Title: Mus musculus Rpp14 – Ribonuclease P protein subunit p14

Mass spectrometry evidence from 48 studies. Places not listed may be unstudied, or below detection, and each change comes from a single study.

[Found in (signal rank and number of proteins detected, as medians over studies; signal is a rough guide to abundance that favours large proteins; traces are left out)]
• dentate gyrus; rank 1500 of 4700 (1 study)
• C2C12 myotubes; rank 1300 of 3600 (1 study)
• spinal cord macrophages; rank 3000 of 8400 (1 study)
• cardiomyocytes; rank 2800 of 5500 (1 study)
• microglia; rank 3200 of 7200 (2 studies, 2000 to 4500)
• BV-2 cells; rank 3600 of 8100 (1 study)
• embryonic fibroblasts; rank 3800 of 8800 (3 studies, 3700 to 5800)
• mini-oocytes; rank 3200 of 6000 (1 study)
• pancreatic cancer organoids; rank 3000 of 5100 (1 study)
• activated B cells; rank 4100 of 7800 (2 studies, 3900 to 4300)
• IMG microglial cells; rank 4100 of 7700 (2 studies, 3500 to 4700)
• gastruloids; rank 3400 of 5000 (1 study)
• astrocytes; rank 3800 of 6100 (1 study)
• embryonic stem cells; rank 4100 of 7000 (6 studies, 1300 to 4700)
• spinal cord stem cell cultures; rank 4300 of 7700 (1 study)
• LM3 cells; rank 3900 of 5800 (1 study)
• Neuro-2a cells; rank 4500 of 7200 (2 studies, 4200 to 4800)
• CD8+ T cells; rank 4400 of 6900 (7 studies, 3800 to 5000)
• brain; rank 4900 of 8300 (1 study)
• N9 microglia; rank 4300 of 6300 (1 study)
• neuroblastoma tumor; rank 4900 of 8200 (2 studies, 4300 to 5400)
• ovary; rank 4800 of 7900 (1 study)
• testis; rank 5300 of 9600 (2 studies, 4900 to 5700)
• T cells; rank 4900 of 7400 (1 study)
• blood progenitor cells; rank 5300 of 8300 (1 study)
• pancreas; rank 5500 of 7900 (1 study)

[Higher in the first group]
• CD3/CD28 stimulation for 48 h vs not stimulated, Foxk1 knockout — CD8+ T cells from wild-type mice — 1.8x (n=4)
• CYLD-deficient vs wild-type, day 3 of reprogramming — mouse embryonic fibroblasts and early iPSC colonies during reprogramming with Yamanaka factors — 1.7x (n=3)
• day 3 vs day 0 of reprogramming, CYLD-deficient — mouse embryonic fibroblasts and early iPSC colonies during reprogramming with Yamanaka factors — 5.9x (n=3)
• serum/LIF steady state vs 2iL ground state — mouse E14Tg2a embryonic stem cells — quantified only in SL steady state (n=3)
• 2iL to serum/LIF for 3 days vs 2iL — mouse E14Tg2a embryonic stem cells — quantified only in SL day 3 (n=3)

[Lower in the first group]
• LPS and IL-4 (24 h) vs naive — CD19+ B cells sorted from lymph nodes of adult C57BL/6 mice — 2x (n=3)
• anti-CD40 (40 h) vs naive — B cells purified from lymph nodes of adult C57BL/6 mice — 2.2x (n=3)
• anti-CD40 + IL-4 (40 h) vs naive — B cells purified from lymph nodes of adult C57BL/6 mice — 1.9x (n=3)
• anti-IgM + anti-CD40 + IL-4 (40 h) vs naive — B cells purified from lymph nodes of adult C57BL/6 mice — 1.8x (n=3)
• anti-IgM + IL-4 (40 h) vs naive — B cells purified from lymph nodes of adult C57BL/6 mice — 1.8x (n=3)
• C. rodentium-attached vs non-attached cells, wild-type infection at 6 dpi — EpCAM+ colonic epithelial cells sorted from distal colon of C57BL/6 mice — 1.5x (n=3)
• differentiated enterocyte-like state (Wnt inhibition with IWP-2) vs crypt-like state (Wnt stimulation with CHIR99021) — mini-gut organoids grown from mouse Lgr5+ intestinal stem cells in Matrigel — 1.6x (n=3)
• differentiated (Wnt inhibition, IWP-2) vs crypt-like (Wnt stimulation, CHIR99021) — mini-gut organoids grown in Matrigel from mouse Lgr5+ intestinal stem cells — 1.7x (n=3)